Title: Felis catus SARS1 – serine--tRNA ligase

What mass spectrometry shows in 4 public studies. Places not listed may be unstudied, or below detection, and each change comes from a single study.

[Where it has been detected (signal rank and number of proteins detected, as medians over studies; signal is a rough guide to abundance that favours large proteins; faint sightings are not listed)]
- renal cortex; #620 of 2600 (1 study)
- renal medulla; #640 of 2400 (1 study)
- blood serum; #540 of 1600 (1 study)
- brain; #570 of 1300 (1 study)
- oocytes; #1500 of 3200 (1 study)